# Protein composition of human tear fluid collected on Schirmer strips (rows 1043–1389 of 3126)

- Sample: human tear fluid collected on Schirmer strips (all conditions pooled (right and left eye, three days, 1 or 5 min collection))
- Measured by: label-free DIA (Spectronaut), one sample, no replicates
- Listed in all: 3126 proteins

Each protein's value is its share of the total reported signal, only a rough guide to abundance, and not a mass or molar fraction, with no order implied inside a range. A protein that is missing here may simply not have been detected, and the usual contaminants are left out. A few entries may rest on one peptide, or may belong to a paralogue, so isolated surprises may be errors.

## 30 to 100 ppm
- AAMP, Angio-associated migratory cell protein [Q13685]
- ABCF1, ATP-binding cassette sub-family F member 1 [Q8NE71]
- ABR, Active breakpoint cluster region-related protein [Q12979]
- ACADM, Medium-chain specific acyl-CoA dehydrogenase, mitochondrial [P11310]
- ACLY, ATP-citrate synthase [P53396]
- ACSS2, Acetyl-coenzyme A synthetase, cytoplasmic [Q9NR19]
- AHNAK2, Protein AHNAK2 [Q8IVF2]
- AIP, AH receptor-interacting protein [O00170]
- ALAD, Delta-aminolevulinic acid dehydratase [P13716]
- ALDH3A2, Aldehyde dehydrogenase family 3 member A2 [P51648]
- AMY1A, Alpha-amylase 1 [P04745]
- ANG, Angiogenin [P03950]
- ANP32B, Acidic leucine-rich nuclear phosphoprotein 32 family member B [Q92688]
- AP1B1, AP-1 complex subunit beta-1 [Q10567]
- AP2B1, AP-2 complex subunit beta [P63010]
- APMAP, Adipocyte plasma membrane-associated protein [Q9HDC9]
- ARHGEF16, Rho guanine nucleotide exchange factor 16 [Q5VV41]
- ARHGEF2, Rho guanine nucleotide exchange factor 2 [Q92974]
- ARPC1A, Actin-related protein 2/3 complex subunit 1A [Q92747]
- ARPIN, Arpin [Q7Z6K5]
- ARR3, Arrestin-C [P36575]
- ASPH, Aspartyl/asparaginyl beta-hydroxylase [Q12797]
- ATP5PO, ATP synthase peripheral stalk subunit OSCP, mitochondrial [P48047]
- ATP6V0D1, V-type proton ATPase subunit d 1 [P61421]
- ATP6V1F, V-type proton ATPase subunit F [Q16864]
- BAIAP2, BAR/IMD domain-containing adapter protein 2 [Q9UQB8]
- BCAS3, BCAS3 microtubule associated cell migration factor [Q9H6U6]
- BCHE, Cholinesterase [P06276]
- BSG, Basigin [P35613]
- BZW2, eIF5-mimic protein 1 [Q9Y6E2]
- C1QB, Complement C1q subcomponent subunit B [P02746]
- C4B, Complement C4-B [P0C0L5]
- C6, Complement component C6 [P13671]
- C7, Complement component C7 [P10643]
- C8B, Complement component C8 beta chain [P07358]
- C8G, Complement component C8 gamma chain [P07360]
- CAB39, Calcium-binding protein 39 [Q9Y376]
- CACYBP, Calcyclin-binding protein [Q9HB71]
- CAMK1D, Calcium/calmodulin-dependent protein kinase type 1D [Q8IU85]
- CAMK2D, Calcium/calmodulin-dependent protein kinase type II subunit delta [Q13557]
- CAMK2G, Calcium/calmodulin-dependent protein kinase type II subunit gamma [Q13555]
- CARHSP1, Calcium-regulated heat-stable protein 1 [Q9Y2V2]
- CARMIL1, F-actin-uncapping protein LRRC16A [Q5VZK9]
- CASP10, Caspase-10 [Q92851]
- CAT, Catalase [P04040]
- CCDC25, Coiled-coil domain-containing protein 25 [Q86WR0]
- CCDC88B, Coiled-coil domain-containing protein 88B [A6NC98]
- CD46, Membrane cofactor protein [P15529]
- CD9, CD9 antigen [P21926]
- CDC42BPB, Serine/threonine-protein kinase MRCK beta [Q9Y5S2]
- CDK6, Cyclin-dependent kinase 6 [Q00534]
- CDKN2C, Cyclin-dependent kinase 4 inhibitor C [P42773]
- CDV3, Protein CDV3 homolog [Q9UKY7]
- CFD, Complement factor D [P00746]
- CHMP1B, Charged multivesicular body protein 1b [Q7LBR1]
- CHMP2A, Charged multivesicular body protein 2a [O43633]
- CHMP2B, Charged multivesicular body protein 2b [Q9UQN3]
- CHMP4A, Charged multivesicular body protein 4a [Q9BY43]
- CIAO1, Probable cytosolic iron-sulfur protein assembly protein CIAO1 [O76071]
- CLIC3, Chloride intracellular channel protein 3 [O95833]
- COG1, Conserved oligomeric Golgi complex subunit 1 [Q8WTW3]
- COPE, Coatomer subunit epsilon [O14579]
- COPS2, COP9 signalosome complex subunit 2 [P61201]
- COPS4, COP9 signalosome complex subunit 4 [Q9BT78]
- COX17, Cytochrome c oxidase copper chaperone [Q14061]
- COX5A, Cytochrome c oxidase subunit 5A, mitochondrial [P20674]
- CSK, Tyrosine-protein kinase CSK [P41240]
- CSNK2B, Casein kinase II subunit beta [P67870]
- CTNNA1, Catenin alpha-1 [P35221]
- CUL3, Cullin-3 [Q13618]
- CXADR, Coxsackievirus and adenovirus receptor [P78310]
- CYB5A, Cytochrome b5 [P00167]
- DCTN3, Dynactin subunit 3 [O75935]
- DCUN1D1, DCN1-like protein 1 [Q96GG9]
- DCXR, L-xylulose reductase [Q7Z4W1]
- DDI2, Protein DDI1 homolog 2 [Q5TDH0]
- DDX3X, ATP-dependent RNA helicase DDX3X [O00571]
- DECR1, 2,4-dienoyl-CoA reductase [(3E)-enoyl-CoA-producing], mitochondrial [Q16698]
- DENND10, DENN domain-containing protein 10 [Q8TCE6]
- DENR, Density-regulated protein [O43583]
- DLAT, Dihydrolipoyllysine-residue acetyltransferase component of pyruvate dehydrogenase complex, mitochondrial [P10515]
- DNAJC13, DnaJ homolog subfamily C member 13 [O75165]
- DNPEP, Aspartyl aminopeptidase [Q9ULA0]
- DPYSL3, Dihydropyrimidinase-related protein 3 [Q14195]
- DYNLT1, Dynein light chain Tctex-type 1 [P63172]
- ECM1, Extracellular matrix protein 1 [Q16610]
- EEA1, Early endosome antigen 1 [Q15075]
- EEF1E1, Eukaryotic translation elongation factor 1 epsilon-1 [O43324]
- EFTUD2, 116 kDa U5 small nuclear ribonucleoprotein component [Q15029]
- EIF1, Eukaryotic translation initiation factor 1 [P41567]
- EIF1AX, Eukaryotic translation initiation factor 1A, X-chromosomal [P47813]
- EIF2A, Eukaryotic translation initiation factor 2A [Q9BY44]
- EIF2D, Eukaryotic translation initiation factor 2D [P41214]
- EIF2S1, Eukaryotic translation initiation factor 2 subunit 1 [P05198]
- EIF3B, Eukaryotic translation initiation factor 3 subunit B [P55884]
- EIF3I, Eukaryotic translation initiation factor 3 subunit I [Q13347]
- EIF4E, Eukaryotic translation initiation factor 4E [P06730]
- EIF4EBP1, Eukaryotic translation initiation factor 4E-binding protein 1 [Q13541]
- EIF4H, Eukaryotic translation initiation factor 4H [Q15056]
- ELOC, Elongin-C [Q15369]
- EPB41L2, Band 4.1-like protein 2 [O43491]
- EPRS1, Bifunctional glutamate/proline--tRNA ligase [P07814]
- ERP44, Endoplasmic reticulum resident protein 44 [Q9BS26]
- EVPL, Envoplakin [Q92817]
- EWSR1, RNA-binding protein EWS [Q01844]
- FAF1, FAS-associated factor 1 [Q9UNN5]
- FAH, Fumarylacetoacetase [P16930]
- FAM114A1, Protein NOXP20 [Q8IWE2]
- FKBP2, Peptidyl-prolyl cis-trans isomerase FKBP2 [P26885]
- FN3K, Fructosamine-3-kinase [Q9H479]
- FOLH1, Glutamate carboxypeptidase 2 [Q04609]
- FUCA1, Tissue alpha-L-fucosidase [P04066]
- G3BP2, Ras GTPase-activating protein-binding protein 2 [Q9UN86]
- GALE, UDP-glucose 4-epimerase [Q14376]
- GALT, Galactose-1-phosphate uridylyltransferase [P07902]
- GCA, Grancalcin [P28676]
- GCLC, Glutamate--cysteine ligase catalytic subunit [P48506]
- GGPS1, Geranylgeranyl pyrophosphate synthase [O95749]
- GK, Glycerol kinase [P32189]
- GLA, Alpha-galactosidase A [P06280]
- GMFB, Glia maturation factor beta [P60983]
- GNPDA2, Glucosamine-6-phosphate deaminase 2 [Q8TDQ7]
- GNPNAT1, Glucosamine 6-phosphate N-acetyltransferase [Q96EK6]
- GOLM1, Golgi membrane protein 1 [Q8NBJ4]
- GPLD1, Phosphatidylinositol-glycan-specific phospholipase D [P80108]
- GRIPAP1, GRIP1-associated protein 1 [Q4V328]
- GRN, Progranulin [P28799]
- GSDMB, Gasdermin-B [Q8TAX9]
- GSTA2, Glutathione S-transferase A2 [P09210]
- HADHB, Trifunctional enzyme subunit beta, mitochondrial [P55084]
- HDDC2, 5'-deoxynucleotidase HDDC2 [Q7Z4H3]
- HDLBP, Vigilin [Q00341]
- HERC4, Probable E3 ubiquitin-protein ligase HERC4 [Q5GLZ8]
- HINT2, Adenosine 5'-monophosphoramidase HINT2 [Q9BX68]
- HMGB3, High mobility group protein B3 [O15347]
- HNRNPD, Heterogeneous nuclear ribonucleoprotein D0 [Q14103]
- HNRNPDL, Heterogeneous nuclear ribonucleoprotein D-like [O14979]
- HNRNPF, Heterogeneous nuclear ribonucleoprotein F [P52597]
- HNRNPH2, Heterogeneous nuclear ribonucleoprotein H2 [P55795]
- HOMER2, Homer protein homolog 2 [Q9NSB8]
- HPR, Haptoglobin-related protein [P00739]
- HS1BP3, HCLS1-binding protein 3 [Q53T59]
- HSBP1, Heat shock factor-binding protein 1 [O75506]
- IDH2, Isocitrate dehydrogenase [NADP], mitochondrial [P48735]
- IFI16, Gamma-interferon-inducible protein 16 [Q16666]
- IFT25, Intraflagellar transport protein 25 homolog [Q9Y547]
- IGFALS, Insulin-like growth factor-binding protein complex acid labile subunit [P35858]
- IGHV1-18, Immunoglobulin heavy variable 1-18 [A0A0C4DH31]
- IGHV1-69, Immunoglobulin heavy variable 1-69 [P01742]
- IGHV5-10-1, Immunoglobulin heavy variable 5-10-1 [A0A0J9YXX1]
- IGLV2-18, Immunoglobulin lambda variable 2-18 [A0A075B6J9]
- IGLV5-45, Immunoglobulin lambda variable 5-45 [A0A087WSX0]
- IGLV8-61, Immunoglobulin lambda variable 8-61 [A0A075B6I0]
- IMPDH2, Inosine-5'-monophosphate dehydrogenase 2 [P12268]
- INPP4B, Inositol polyphosphate 4-phosphatase type II [O15327]
- IRGQ, Immunity-related GTPase family Q protein [Q8WZA9]
- ISYNA1, Inositol-3-phosphate synthase 1 [Q9NPH2]
- JPT1, Jupiter microtubule associated homolog 1 [Q9UK76]
- JPT2, Jupiter microtubule associated homolog 2 [Q9H910]
- JUP, Junction plakoglobin [P14923]
- KLC1, Kinesin light chain 1 [Q07866]
- KRT18, Keratin, type I cytoskeletal 18 [P05783]
- LAMTOR2, Ragulator complex protein LAMTOR2 [Q9Y2Q5]
- LGALS7, Galectin-7 [P47929]
- LMNB2, Lamin-B2 [Q03252]
- LPO, Lactoperoxidase [P22079]
- LPP, Lipoma-preferred partner [Q93052]
- LRRFIP2, Leucine-rich repeat flightless-interacting protein 2 [Q9Y608]
- LSM1, U6 snRNA-associated Sm-like protein LSm1 [O15116]
- LSM7, U6 snRNA-associated Sm-like protein LSm7 [Q9UK45]
- LYPLAL1, Lysophospholipase-like protein 1 [Q5VWZ2]
- MAPK13, Mitogen-activated protein kinase 13 [O15264]
- MAPK9, Mitogen-activated protein kinase 9 [P45984]
- MAPKAPK3, MAP kinase-activated protein kinase 3 [Q16644]
- MARCKS, Myristoylated alanine-rich C-kinase substrate [P29966]
- MCCC2, Methylcrotonoyl-CoA carboxylase beta chain, mitochondrial [Q9HCC0]
- MCTS1, Malignant T-cell-amplified sequence 1 [Q9ULC4]
- ME1, NADP-dependent malic enzyme [P48163]
- MFGE8, Lactadherin [Q08431]
- MIEN1, Migration and invasion enhancer 1 [Q9BRT3]
- MMP7, Matrilysin [P09237]
- MNDA, Myeloid cell nuclear differentiation antigen [P41218]
- MTOR, Serine/threonine-protein kinase mTOR [P42345]
- MYL9, Myosin regulatory light polypeptide 9 [P24844]
- NACA, Nascent polypeptide-associated complex subunit alpha, muscle-specific form [E9PAV3]
- NAPRT, Nicotinate phosphoribosyltransferase [Q6XQN6]
- NAXD, ATP-dependent (S)-NAD(P)H-hydrate dehydratase [Q8IW45]
- NCL, Nucleolin [P19338]
- NECAP2, Adaptin ear-binding coat-associated protein 2 [Q9NVZ3]
- NMI, N-myc-interactor [Q13287]
- NOP10, H/ACA ribonucleoprotein complex subunit 3 [Q9NPE3]
- NPLOC4, Nuclear protein localization protein 4 homolog [Q8TAT6]
- NPM1, Nucleophosmin [P06748]
- NT5C2, Cytosolic purine 5'-nucleotidase [P49902]
- NT5C3A, Cytosolic 5'-nucleotidase 3A [Q9H0P0]
- NT5DC1, 5'-nucleotidase domain-containing protein 1 [Q5TFE4]
- NUBP1, Cytosolic Fe-S cluster assembly factor NUBP1 [P53384]
- NUCKS1, Nuclear ubiquitous casein and cyclin-dependent kinase substrate 1 [Q9H1E3]
- NUDT2, Bis(5'-nucleosyl)-tetraphosphatase [asymmetrical] [P50583]
- NUP107, Nuclear pore complex protein Nup107 [P57740]
- NXN, Nucleoredoxin [Q6DKJ4]
- OGA, Protein O-GlcNAcase [O60502]
- OPTN, Optineurin [Q96CV9]
- OSBP, Oxysterol-binding protein 1 [P22059]
- OXNAD1, Oxidoreductase NAD-binding domain-containing protein 1 [Q96HP4]
- PABPC4, Polyadenylate-binding protein 4 [Q13310]
- PADI1, Protein-arginine deiminase type-1 [Q9ULC6]
- PAFAH1B3, Platelet-activating factor acetylhydrolase IB subunit alpha1 [Q15102]
- PARP9, Protein mono-ADP-ribosyltransferase PARP9 [Q8IXQ6]
- PCBD2, Pterin-4-alpha-carbinolamine dehydratase 2 [Q9H0N5]
- PCBP2, Poly(rC)-binding protein 2 [Q15366]
- PCNA, Proliferating cell nuclear antigen [P12004]
- PI3, Elafin [P19957]
- PIK3CB, Phosphatidylinositol 4,5-bisphosphate 3-kinase catalytic subunit beta isoform [P42338]
- PITHD1, PITH domain-containing protein 1 [Q9GZP4]
- PLOD1, Procollagen-lysine,2-oxoglutarate 5-dioxygenase 1 [Q02809]
- PLPBP, Pyridoxal phosphate homeostasis protein [O94903]
- PMVK, Phosphomevalonate kinase [Q15126]
- PPM1B, Protein phosphatase 1B [O75688]
- PPME1, Protein phosphatase methylesterase 1 [Q9Y570]
- PPP1CA, Serine/threonine-protein phosphatase PP1-alpha catalytic subunit [P62136]
- PPP2CA, Serine/threonine-protein phosphatase 2A catalytic subunit alpha isoform [P67775]
- PPP3CA, Protein phosphatase 3 catalytic subunit alpha [Q08209]
- PRDX3, Thioredoxin-dependent peroxide reductase, mitochondrial [P30048]
- PRKAA1, 5'-AMP-activated protein kinase catalytic subunit alpha-1 [Q13131]
- PRKAA2, 5'-AMP-activated protein kinase catalytic subunit alpha-2 [P54646]
- PRKAR1A, cAMP-dependent protein kinase type I-alpha regulatory subunit [P10644]
- PRKAR2A, cAMP-dependent protein kinase type II-alpha regulatory subunit [P13861]
- PRPS1, Ribose-phosphate pyrophosphokinase 1 [P60891]
- PRPSAP2, Phosphoribosyl pyrophosphate synthase-associated protein 2 [O60256]
- PRRC1, Protein PRRC1 [Q96M27]
- PRXL2A, Peroxiredoxin-like 2A [Q9BRX8]
- PSMB7, Proteasome subunit beta type-7 [Q99436]
- PSMD12, 26S proteasome non-ATPase regulatory subunit 12 [O00232]
- PSMD4, 26S proteasome non-ATPase regulatory subunit 4 [P55036]
- PSMD7, 26S proteasome non-ATPase regulatory subunit 7 [P51665]
- PSMD8, 26S proteasome non-ATPase regulatory subunit 8 [P48556]
- PSMG3, Proteasome assembly chaperone 3 [Q9BT73]
- PURA, Transcriptional activator protein Pur-alpha [Q00577]
- PXN, Paxillin [P49023]
- PYCARD, Apoptosis-associated speck-like protein containing a CARD [Q9ULZ3]
- PYGM, Glycogen phosphorylase, muscle form [P11217]
- QNG1, Queuosine 5'-phosphate N-glycosylase/hydrolase [Q5T6V5]
- RAB21, Ras-related protein Rab-21 [Q9UL25]
- RAB25, Ras-related protein Rab-25 [P57735]
- RABGGTA, Geranylgeranyl transferase type-2 subunit alpha [Q92696]
- RABIF, Guanine nucleotide exchange factor MSS4 [P47224]
- RBM4, RNA-binding protein 4 [Q9BWF3]
- RHOA, Transforming protein RhoA [P61586]
- RO60, RNA-binding protein RO60 [P10155]
- ROCK1, Rho-associated protein kinase 1 [Q13464]
- ROCK2, Rho-associated protein kinase 2 [O75116]
- RPL10, Large ribosomal subunit protein uL16 [P27635]
- RPL10A, Large ribosomal subunit protein uL1 [P62906]
- RPL18A, Large ribosomal subunit protein eL20 [Q02543]
- RPL19, Large ribosomal subunit protein eL19 [P84098]
- RPL24, Large ribosomal subunit protein eL24 [P83731]
- RPL30, Large ribosomal subunit protein eL30 [P62888]
- RPL35, Large ribosomal subunit protein uL29 [P42766]
- RPL36, Large ribosomal subunit protein eL36 [Q9Y3U8]
- RPL38, Large ribosomal subunit protein eL38 [P63173]
- RPL8, Large ribosomal subunit protein uL2 [P62917]
- RPS21, Small ribosomal subunit protein eS21 [P63220]
- RPS29, Small ribosomal subunit protein uS14 [P62273]
- RPS6KA1, Ribosomal protein S6 kinase alpha-1 [Q15418]
- RSU1, Ras suppressor protein 1 [Q15404]
- SBDS, Ribosome maturation protein SBDS [Q9Y3A5]
- SDCBP2, Syntenin-2 [Q9H190]
- SEC24D, Protein transport protein Sec24D [O94855]
- SEPTIN11, Septin-11 [Q9NVA2]
- SERPINA6, Corticosteroid-binding globulin [P08185]
- SERPINB9, Serpin B9 [P50453]
- SERPINI1, Neuroserpin [Q99574]
- SET, Protein SET [Q01105]
- SF1, Splicing factor 1 [Q15637]
- SFRP1, Secreted frizzled-related protein 1 [Q8N474]
- SGTA, Small glutamine-rich tetratricopeptide repeat-containing protein alpha [O43765]
- SHBG, Sex hormone-binding globulin [P04278]
- SLC25A6, ADP/ATP translocase 3 [P12236]
- SNF8, Vacuolar-sorting protein SNF8 [Q96H20]
- SNRNP70, U1 small nuclear ribonucleoprotein 70 kDa [P08621]
- SNX1, Sorting nexin-1 [Q13596]
- SNX3, Sorting nexin-3 [O60493]
- SPR, Sepiapterin reductase [P35270]
- SRP72, Signal recognition particle subunit SRP72 [O76094]
- SRP9, Signal recognition particle 9 kDa protein [P49458]
- ST14, Suppressor of tumorigenicity 14 protein [Q9Y5Y6]
- STAT1, Signal transducer and activator of transcription 1-alpha/beta [P42224]
- STEAP4, Metalloreductase STEAP4 [Q687X5]
- STK38, Serine/threonine-protein kinase 38 [Q15208]
- STK4, Serine/threonine-protein kinase 4 [Q13043]
- STXBP2, Syntaxin-binding protein 2 [Q15833]
- STXBP3, Syntaxin-binding protein 3 [O00186]
- SUB1, Activated RNA polymerase II transcriptional coactivator p15 [P53999]
- SULT2B1, Sulfotransferase 2B1 [O00204]
- SYK, Tyrosine-protein kinase SYK [P43405]
- TACC2, Transforming acidic coiled-coil-containing protein 2 [O95359]
- TAOK1, Serine/threonine-protein kinase TAO1 [Q7L7X3]
- TARS1, Threonine--tRNA ligase 1, cytoplasmic [P26639]
- TATDN1, Deoxyribonuclease TATDN1 [Q6P1N9]
- TBCB, Tubulin-folding cofactor B [Q99426]
- TIMP1, Metalloproteinase inhibitor 1 [P01033]
- TMEM263, Transmembrane protein 263 [Q8WUH6]
- TNIP2, TNFAIP3-interacting protein 2 [Q8NFZ5]
- TOMM34, Mitochondrial import receptor subunit TOM34 [Q15785]
- TPD52L1, Tumor protein D53 [Q16890]
- TPD52L2, Tumor protein D54 [O43399]
- TPM3, Tropomyosin alpha-3 chain [P06753]
- TPPP, Tubulin polymerization-promoting protein [O94811]
- TRAP1, Heat shock protein 75 kDa, mitochondrial [Q12931]
- TRAPPC11, Trafficking protein particle complex subunit 11 [Q7Z392]
- TSG101, Tumor susceptibility gene 101 protein [Q99816]
- TSNAX, Translin-associated protein X [Q99598]
- TTC22, Tetratricopeptide repeat protein 22 [Q5TAA0]
- TTC38, Tetratricopeptide repeat protein 38 [Q5R3I4]
- TTLL12, Tubulin--tyrosine ligase-like protein 12 [Q14166]
- TUBA1C, Tubulin alpha-1C chain [Q9BQE3]
- TWF2, Twinfilin-2 [Q6IBS0]
- U2AF1/U2AF1L4, Splicing factor U2AF 35 kDa subunit [Q01081]
- UBA5, Ubiquitin-like modifier-activating enzyme 5 [Q9GZZ9]
- UBA7, Ubiquitin-like modifier-activating enzyme 7 [P41226]
- UBE2H, Ubiquitin-conjugating enzyme E2 H [P62256]
- UBE2I, SUMO-conjugating enzyme UBC9 [P63279]
- UBE2M, NEDD8-conjugating enzyme Ubc12 [P61081]
- UBE2V2, Ubiquitin-conjugating enzyme E2 variant 2 [Q15819]
- UBQLN1, Ubiquilin-1 [Q9UMX0]
- UMPS, Uridine 5'-monophosphate synthase [P11172]
- UQCRC2, Cytochrome b-c1 complex subunit 2, mitochondrial [P22695]
- UROD, Uroporphyrinogen decarboxylase [P06132]
- USP15, Ubiquitin carboxyl-terminal hydrolase 15 [Q9Y4E8]
- USP47, Ubiquitin carboxyl-terminal hydrolase 47 [Q96K76]
- VAT1, Synaptic vesicle membrane protein VAT-1 homolog [Q99536]
- VPS26A, Vacuolar protein sorting-associated protein 26A [O75436]
- VPS28, Vacuolar protein sorting-associated protein 28 homolog [Q9UK41]
- VPS4A, Vacuolar protein sorting-associated protein 4A [Q9UN37]
- WASF2, Actin-binding protein WASF2 [Q9Y6W5]
- WDR44, WD repeat-containing protein 44 [Q5JSH3]
- WFDC2, WAP four-disulfide core domain protein 2 [Q14508]
- WIPI2, WD repeat domain phosphoinositide-interacting protein 2 [Q9Y4P8]
- XDH, Xanthine dehydrogenase/oxidase [P47989]
- XPNPEP1, Xaa-Pro aminopeptidase 1 [Q9NQW7]
- XRCC6, X-ray repair cross-complementing protein 6 [P12956]
- YAP1, Transcriptional coactivator YAP1 [P46937]
- YBX1, Y-box-binding protein 1 [P67809]
- YTHDC2, 3'-5' RNA helicase YTHDC2 [Q9H6S0]
- ZNF185, Zinc finger protein 185 [O15231]
- ZYX, Zyxin [Q15942]